PLGRKT (Plasminogen receptor (KT)) in Homo sapiens [Q9HBL7] (entries 1 to 291 of 582)

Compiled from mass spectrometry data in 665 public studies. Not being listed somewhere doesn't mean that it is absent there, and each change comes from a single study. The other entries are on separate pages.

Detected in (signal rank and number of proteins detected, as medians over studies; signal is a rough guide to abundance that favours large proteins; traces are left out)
- iPSC-derived dopaminergic neurons | #180 of 8800 (1 study)
- SW1463 cells | #270 of 8600 (1 study)
- iPSC-derived midbrain progenitor cells | #350 of 6700 (1 study)
- HPDE cells | #220 of 2500 (1 study)
- jejunal enterocytes | #480 of 6200 (1 study)
- colon goblet cells | #610 of 6800 (1 study)
- transplanted colon organoids | #570 of 4700 (1 study)
- patient-derived tumoroids | #740 of 6600 (1 study)
- occipital artery | #590 of 4200 (1 study)
- skin-derived mast cells | #640 of 4100 (1 study)
- myocardium | #560 of 2800 (1 study)
- proximal tubular epithelial cells | #870 of 6400 (1 study)
- AMO-1 cells | #810 of 5300 (1 study)
- skin tumor | #900 of 6500 (1 study)
- LNCaP cells | #870 of 6100 (6 studies, 340 to 3100)
- jejunal mucosa | #940 of 6400 (1 study)
- heart left ventricle | #940 of 5500 (3 studies, 900 to 1700)
- IMR-90 cells | #1100 of 7500 (1 study)
- soleus muscle | #890 of 4700 (2 studies, 800 to 980)
- CD4+ CAR-T cells | #940 of 5100 (1 study)
- heart | #790 of 3500 (4 studies, 450 to 1100)
- temporal artery | #880 of 4200 (1 study)
- right atrial appendage | #880 of 3900 (1 study)
- CD4+ T cells | #1300 of 7700 (3 studies, 1200 to 2500)
- THP-1 macrophages | #1100 of 5500 (3 studies, 1000 to 1500)
- macrophages | #920 of 3600 (2 studies, 420 to 1400)
- placental villi | #890 of 3200 (1 study)
- placental villi (Homo sapiens with Zika virus) | #920 of 3200 (1 study)
- skin mast cells | #900 of 2900 (1 study)
- circulating osteoprogenitor cells | #910 of 2900 (1 study)
- N/TERT-1 keratinocytes | #1400 of 6900 (1 study)
- adipocytes | #1100 of 3700 (2 studies, 700 to 1400)
- type 1 skeletal muscle fibers | #760 of 1900 (1 study)
- adipose tissue mast cells | #980 of 3000 (1 study)
- valve interstitial cells | #1600 of 7600 (1 study)
- intestinal organoid monolayers (Homo sapiens with microbial community) | #1500 of 6300 (1 study)
- liver sinusoidal endothelial cells | #1500 of 6800 (1 study)
- jejunal enteroids | #1500 of 6700 (1 study)
- H441 cells | #1600 of 7600 (3 studies, 1300 to 1700)
- SNU-387 cells | #1500 of 6300 (2 studies, 130 to 2900)
- iPSC-derived microglia | #1400 of 5000 (2 studies, 610 to 2100)
- skeletal muscle | #970 of 2600 (10 studies, middle half 850 to 1100)
- colon organoids | #1700 of 7500 (1 study)
- retinal pigment epithelium | #1600 of 7100 (1 study)
- Ewing sarcoma xenograft tumors (Homo sapiens with Mus musculus) | #1500 of 5600 (1 study)
- skeletal muscle fibers | #940 of 2300 (4 studies, 530 to 1300)
- left atrium | #1400 of 5300 (1 study)
- rectal cancer | #1300 of 4000 (1 study)
- HEL cells | #1500 of 5500 (1 study)
- keratinocytes | #1200 of 3900 (4 studies, 920 to 1600)
- MIA PaCa-2 cells | #1700 of 6800 (3 studies, 810 to 4100)
- left atrial appendage | #950 of 2200 (1 study)
- cardiac microtissue | #1200 of 3300 (1 study)
- interventricular septum | #1500 of 5400 (1 study)
- VL-17A cells | #1600 of 6100 (1 study)
- astrocytes | #1500 of 5600 (1 study)
- cardiac organoids | #1500 of 5200 (2 studies, 360 to 2600)
- thoracic aorta | #1700 of 6800 (1 study)
- breast tumor | #1400 of 4400 (6 studies, 320 to 2000)
- iPSC-derived astrocytes | #1700 of 6800 (4 studies, 1100 to 2900)
- Hs 578T cells | #1600 of 5800 (1 study)
- left ventricle | #1500 of 5000 (5 studies, 910 to 1800)
- mobilized peripheral blood CD34+ cells | #2000 of 8300 (1 study)
- NCI-H660 cells | #2100 of 9500 (1 study)
- kidney cortex | #1500 of 4600 (2 studies, 1300 to 1700)
- astrocytes (Homo sapiens with Human immunodeficiency virus 1 with Severe acute respiratory syndrome coronavirus 2) | #1600 of 5600 (1 study)
- stratum corneum | #1300 of 3500 (1 study)
- KM12C cells | #1800 of 6800 (1 study)
- HSMM-C3 cells | #1400 of 4100 (1 study)
- colorectal adenoma | #1600 of 5200 (2 studies, 1000 to 2200)
- kidney | #1400 of 3800 (4 studies, 860 to 1700)
- right atrium | #1600 of 5200 (2 studies, 1500 to 1700)
- astrocytes (Homo sapiens with Severe acute respiratory syndrome coronavirus 2) | #1700 of 5600 (1 study)
- foreskin fibroblasts | #1600 of 4800 (1 study)
- thyroid gland | #1400 of 4100 (2 studies, 1000 to 1900)
- differentiated neural progenitor cells | #1700 of 5900 (1 study)
- leukemic stem/progenitor cells | #2000 of 7800 (1 study)
- primary hepatocytes | #1700 of 5400 (2 studies, 1300 to 2000)
- platelets | #1300 of 3500 (5 studies, 1000 to 2600)
- U-87 MG cells | #2000 of 7900 (2 studies, 1200 to 2900)
- CuFi-5 cells | #1400 of 3700 (1 study)
- tumor pericytes | #1700 of 5600 (1 study)
- muscle-tendon tissue | #1300 of 3000 (1 study)
- dermal fibroblasts | #1800 of 5800 (3 studies, 1400 to 2600)
- prostate cancer cells | #2200 of 8400 (2 studies, 1300 to 3000)
- HepaRG cells | #1100 of 2200 (2 studies, 910 to 1300)
- lung adenocarcinoma cells | #2000 of 7100 (2 studies, 1600 to 2400)
- left ventricle myocardium | #1300 of 2700 (2 studies, 750 to 1800)
- prostate tumor orthograft (Homo sapiens with Mus musculus) | #1300 of 3000 (1 study)
- 22Rv1 cells | #1700 of 5100 (6 studies, 860 to 2100)
- cerebral organoids | #2000 of 6500 (4 studies, 1900 to 3200)
- colorectal tumor | #1900 of 6100 (3 studies, 1800 to 2100)
- epidermal keratinocytes | #1500 of 3400 (2 studies, 510 to 2400)
- CD4+CCR6+ T cells | #1800 of 5000 (1 study)
- induced neurons | #2200 of 7600 (3 studies, 840 to 3100)
- OKF6/TERT1 cells | #1600 of 4100 (1 study)
- colon | #1500 of 3500 (6 studies, 750 to 2200)
- AML cells | #1900 of 5400 (2 studies, 1000 to 2800)
- NUGC-4 cells | #1300 of 2300 (1 study)
- neutrophils | #1800 of 5000 (1 study)
- glioblastoma cells | #2200 of 7200 (3 studies, 2000 to 5300)
- intracellular in epithelial cells (Pseudomonas aeruginosa with Homo sapiens) | #1700 of 4200 (1 study)
- peripheral blood leukocytes | #1700 of 4100 (1 study)
- skin organoid epidermis | #2200 of 7100 (1 study)
- iPSC-derived neurons | #2200 of 6800 (4 studies, 260 to 2700)
- monocyte-derived macrophages | #2000 of 5700 (6 studies, 1200 to 2600)
- DKFZ-BT66 cells | #2000 of 5700 (1 study)
- kidney tubulointerstitium | #2200 of 6800 (1 study)
- pancreatic stroma | #1900 of 5300 (1 study)
- A549-hACE2 cells | #2200 of 6700 (1 study)
- A549-hACE2 cells (Homo sapiens with Severe acute respiratory syndrome coronavirus 2) | #2200 of 6700 (1 study)
- LP-1 cells | #2400 of 8100 (1 study)
- glioma stem cells | #2500 of 8500 (2 studies, 1800 to 3100)
- honeycomb cyst airway | #1600 of 3500 (1 study)
- iPSC-derived macrophages | #2000 of 5300 (3 studies, 1400 to 2800)
- placenta barrier model | #2300 of 7000 (1 study)
- LGG275 astrocytoma cells | #2000 of 5300 (1 study)
- lung | #2300 of 7300 (4 studies, 1500 to 3000)
- prefrontal cortex | #2500 of 8500 (1 study)
- U2OS cells | #2200 of 6600 (11 studies, middle half 1700 to 3000)
- granulosa cells | #1600 of 3400 (1 study)
- breast | #1900 of 5000 (2 studies, 1400 to 2500)
- ERα-CALUX cells | #1900 of 4700 (1 study)
- DKFZ-BT40 cells | #2100 of 5600 (1 study)
- BLM cells | #2500 of 7700 (1 study)
- BT40 cells | #1900 of 4600 (1 study)
- JJN-3 cells | #2600 of 8400 (1 study)
- chronic lymphocytic leukemia cells | #1800 of 4000 (2 studies, 1600 to 2000)
- mammary xenograft tumor (Homo sapiens with Mus musculus) | #2500 of 8100 (1 study)
- ileum | #1700 of 3500 (1 study)
- GAMG cells | #2400 of 7000 (2 studies, 1100 to 3600)
- A431 cells | #2500 of 7900 (3 studies, 1400 to 2800)
- LPS141 cells | #2300 of 6600 (1 study)
- HMy2.C1R cells | #2500 of 7700 (1 study)
- epithelium overlying fibroblastic foci | #1400 of 2500 (1 study)
- SK-MEL-2 cells | #2300 of 6600 (1 study)
- substantia nigra | #2100 of 5200 (1 study)
- bile duct | #2000 of 4600 (1 study)
- hippocampal graft (Homo sapiens with Mus musculus) | #2500 of 7600 (1 study)
- U937 cells | #2400 of 6800 (2 studies)
- CD3+ T cells | #1600 of 3100 (1 study)
- neurons | #2200 of 5800 (1 study)
- double-positive cells | #2200 of 5800 (1 study)
- Calu-3 cells | #2600 of 7400 (2 studies, 2500 to 2600)
- right ventricle myocardium | #1500 of 2600 (1 study)
- gingival fibroblasts (Homo sapiens with Human alphaherpesvirus 1) | #2200 of 5200 (1 study)
- myospheres | #1500 of 2500 (1 study)
- lung tumor | #2500 of 6800 (2 studies, 2000 to 3000)
- HPAF-II cells | #2100 of 4900 (1 study)
- liver metastasis | #2500 of 7000 (1 study)
- HBEC3-KT cells | #2100 of 4600 (1 study)
- podocytes | #1600 of 2900 (1 study)
- small airway | #1600 of 2600 (1 study)
- LS174T cells | #2400 of 6000 (1 study)
- kidney tubules | #2200 of 5000 (1 study)
- Jurkat cells | #2500 of 6500 (7 studies, 1300 to 4900)
- tumor-associated macrophages | #2100 of 4700 (2 studies, 1100 to 3100)
- fibroblasts | #2300 of 5700 (4 studies, 1700 to 4400)
- ES-2 cells | #2100 of 4800 (1 study)
- MelJuSo cells | #2200 of 5000 (2 studies, 1400 to 2900)
- RKO cells | #2600 of 7000 (5 studies, 1900 to 3800)
- blood | #1800 of 3400 (1 study)
- exocrine pancreas | #2400 of 5800 (2 studies, 1100 to 3600)
- medulloblastoma tumor | #2800 of 8300 (1 study)
- giant cell tumor of bone cells | #2600 of 7000 (1 study)
- alveolar type 2 epithelial cells | #1600 of 2600 (1 study)
- Calu-3 cells (Homo sapiens with Severe acute respiratory syndrome coronavirus 2) | #2700 of 7400 (4 studies, 2700 to 3200)
- CD8+ T cells | #1600 of 2600 (1 study)
- fibroblastic foci | #1700 of 2700 (1 study)
- iPSC-derived cardiomyocytes | #2500 of 6300 (4 studies, 2000 to 4200)
- craniopharyngioma | #1900 of 3600 (1 study)
- brain | #2400 of 5500 (2 studies, 2100 to 2700)
- skin | #2400 of 5200 (3 studies, 2000 to 3200)
- head and neck squamous cell carcinoma tumor | #3100 of 9200 (1 study)
- neural progenitor cells | #2800 of 7300 (3 studies, 2300 to 3800)
- intermediate monocytes | #2100 of 4100 (1 study)
- hepatocyte spheroids | #1900 of 3400 (2 studies, 1800 to 2000)
- enteroids | #2600 of 6300 (1 study)
- liver | #2300 of 4900 (13 studies, middle half 1800 to 2400)
- A549 cells (Homo sapiens with Simian adenovirus Y25 with Severe acute respiratory syndrome coronavirus 2) | #2600 of 6400 (1 study)
- BT-549 cells | #2800 of 7200 (2 studies, 2600 to 3000)
- synovial membrane | #2700 of 7000 (1 study)
- bone marrow mesenchymal stem cells | #2800 of 7100 (1 study)
- T cells | #2300 of 4800 (4 studies, 1400 to 3400)
- microglia | #2800 of 7200 (1 study)
- ovarian tumor | #2900 of 7300 (3 studies, 2200 to 3200)
- memory T cells | #2500 of 5500 (1 study)
- RERF-LC-KJ cells | #1900 of 3300 (1 study)
- KURAMOCHI cells | #2400 of 5100 (1 study)
- A549 cells (Homo sapiens with Influenza A virus) | #3100 of 8800 (2 studies, 2400 to 3900)
- MM.1S cells | #2600 of 6100 (4 studies, 670 to 3800)
- regulatory T cells | #1900 of 3100 (1 study)
- pancreatic neuroendocrine neoplasm | #2800 of 7000 (1 study)
- induced regulatory T cells | #2000 of 3500 (1 study)
- Flp-In T-REx 293 cells | #3100 of 8300 (1 study)
- endothelial colony forming cells | #3100 of 8300 (1 study)
- nasal mucosa | #2100 of 4000 (1 study)
- kidney tubular epithelial cells | #3200 of 9200 (1 study)
- hepatocytes | #2300 of 4500 (5 studies, 1600 to 2300)
- medulloblastoma | #3000 of 7700 (2 studies, 2800 to 3100)
- neural stem cells | #3100 of 8400 (2 studies, 2100 to 4100)
- conventional CD4+ T cells | #1900 of 3000 (1 study)
- RPMI-8226 cells | #2700 of 6200 (2 studies, 2000 to 3300)
- temporal cortex | #2400 of 4800 (2 studies, 2300 to 2400)
- anterior lens capsule | #2500 of 5500 (1 study)
- aortic valve | #2100 of 3800 (1 study)
- KM12SM cells | #2800 of 6700 (1 study)
- blood neutrophils | #1900 of 3100 (5 studies, 1500 to 3500)
- THP-1 cells | #2600 of 5900 (9 studies, middle half 2500 to 2900)
- LS1034 cells | #3100 of 7900 (1 study)
- urothelial tumor cells | #2100 of 3700 (1 study)
- adrenal gland | #2900 of 6900 (2 studies, 2400 to 3400)
- esophagus | #2700 of 5900 (2 studies, 1900 to 3400)
- NCI-H2030 cells | #2700 of 6200 (1 study)
- Ewing sarcoma cells | #3000 of 7300 (1 study)
- EGI-1 cells | #2600 of 5800 (1 study)
- RC-K8 cells | #3100 of 7800 (1 study)
- pancreatic cancer cells | #2700 of 5900 (2 studies, 1500 to 3800)
- melanoma | #2700 of 6100 (2 studies, 2500 to 2900)
- JHOC-5 cells | #2900 of 6900 (2 studies, 2700 to 3100)
- pancreatic duct-like organoids | #2300 of 4200 (1 study)
- HAP1 cells | #3000 of 7200 (8 studies, middle half 2800 to 3500)
- AML blasts | #2700 of 5800 (2 studies, 2600 to 2800)
- HEK293 Flp-In cells | #3300 of 8400 (1 study)
- blood outgrowth endothelial cells | #3300 of 8300 (1 study)
- T47D cells | #2900 of 6400 (2 studies, 2500 to 3300)
- Purkinje cells | #2100 of 3400 (1 study)
- tumor | #2800 of 6200 (1 study)
- differentiated neurons | #2000 of 3200 (1 study)
- OCI-Ly1 cells | #3200 of 7900 (1 study)
- PEER cells | #2100 of 3400 (1 study)
- iPSC-derived retinal pigment epithelium | #3200 of 7600 (1 study)
- OE19 cells | #2100 of 3200 (1 study)
- pericytes | #2900 of 6500 (1 study)
- naive T cells | #2700 of 5400 (1 study)
- osteoblasts | #3100 of 7100 (1 study)
- A549-ACE2 cells | #2900 of 6300 (1 study)
- KM12 cells | #3000 of 6700 (1 study)
- hepatic stellate cells | #3000 of 6400 (1 study)
- OPM-2 cells | #3300 of 8100 (1 study)
- NCI-H292 cells | #2900 of 6000 (1 study)
- RH36 cells | #2400 of 4300 (1 study)
- A549 cells | #3200 of 7200 (17 studies, middle half 2500 to 4000)
- SK-MEL-28 cells | #3900 of 11000 (1 study)
- Capan-2 cells | #2600 of 4900 (1 study)
- H1299 cells | #3200 of 7500 (2 studies, 3100 to 3400)
- articular chondrocytes | #3200 of 7200 (1 study)
- SK-MEL-239 cells | #2600 of 4700 (1 study)
- bladder cancer cell lines | #2600 of 4900 (1 study)
- VCaP cells | #3000 of 6300 (2 studies, 2800 to 3200)
- luminal progenitor cells | #2900 of 5800 (1 study)
- DAOY cells | #2900 of 5900 (2 studies, 2800 to 3100)
- RPTEC/TERT1 cells | #2400 of 4000 (1 study)
- SET-2 cells | #2900 of 5900 (1 study)
- MOLT-4 cells | #3000 of 6100 (1 study)
- SH-SY5Y cells | #3400 of 8000 (10 studies, middle half 3000 to 4600)
- ARPE-19 cells | #3100 of 6600 (2 studies, 2200 to 4100)
- SU.86.86 cells | #3400 of 7900 (1 study)
- A549 cells (Homo sapiens with Human adenovirus C serotype 5) | #2900 of 5600 (1 study)
- MKL-1 cells (Homo sapiens with Merkel cell polyomavirus) | #2400 of 3900 (1 study)
- ABC-1 cells | #2200 of 3300 (1 study)
- peripheral blood mononuclear cells | #3100 of 6300 (3 studies, 1300 to 3200)
- sperm | #2800 of 5000 (3 studies, 2200 to 3400)
- cardiac endothelial cells | #3600 of 8400 (1 study)
- mesenchymal stem cells | #2700 of 4800 (2 studies, 1800 to 3600)
- AGS cells | #2800 of 5200 (2 studies, 2500 to 3100)
- MCF7 cells | #3200 of 6900 (13 studies, middle half 2600 to 4400)
- NIH:OVCAR-3 cells | #2800 of 4900 (1 study)
- urinary bladder | #2700 of 4600 (1 study)
- MDA-MB-231 cells | #3500 of 7700 (7 studies, 1400 to 4800)
- T-ALL cells | #3500 of 7500 (1 study)
- T2 cells | #2700 of 4700 (1 study)
- HEK293T cells | #3500 of 7400 (11 studies, middle half 2900 to 4000)
- A375R cells | #3000 of 5600 (1 study)
- low-grade serous ovarian cancer cells | #2300 of 3400 (1 study)
- NB4 cells | #2500 of 3800 (1 study)
- MV4-11 cells | #3600 of 8100 (2 studies, 2400 to 4800)
- GSC456 glioblastoma stem cells | #3400 of 7000 (1 study)
- H4 neuroglioma cells | #2400 of 3500 (1 study)
- lung endothelial cells | #3700 of 8500 (1 study)
- pericytes (Homo sapiens with Severe acute respiratory syndrome coronavirus 2) | #3300 of 6500 (1 study)
- SeAx cells | #2400 of 3500 (1 study)
- cerebral cortex | #3000 of 5500 (1 study)
- pericytes (Homo sapiens with Human immunodeficiency virus 1 with Severe acute respiratory syndrome coronavirus 2) | #3300 of 6500 (1 study)
- A375 cells | #3200 of 6000 (9 studies, middle half 2200 to 3300)
- A549-ACE2 cells (Homo sapiens with Severe acute respiratory syndrome coronavirus 2) | #3200 of 6300 (1 study)
- ovarian carcinoma | #2700 of 4400 (1 study)
- HT-1080 cells | #3700 of 8200 (3 studies, 2600 to 3900)
- A-498 cells | #3500 of 7400 (1 study)
- liver endothelial cells | #3800 of 8400 (1 study)
- HepG2 cells | #3500 of 7200 (12 studies, middle half 3300 to 3900)